5-Hydroxy-N-formylkynurenine

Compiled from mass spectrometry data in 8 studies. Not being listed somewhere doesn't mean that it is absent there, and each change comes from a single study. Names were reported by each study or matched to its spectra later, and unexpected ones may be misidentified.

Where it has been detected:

* blood plasma (Homo sapiens) [2 studies]
* whole animal (Aphaenogaster picea) [1 study]
* blood serum (Canis lupus familiaris) [1 study]
* HT-29 cells (Homo sapiens) [1 study]
* CD8+ T cells (Mus musculus) [1 study]
* liver (Mus musculus) [1 study]
* stromatolite mat (microbial community) [1 study]

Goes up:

* venous thromboembolism vs no venous thromboembolism, in trauma patients [blood plasma of adult male trauma patients]: 2.1-fold (n=20)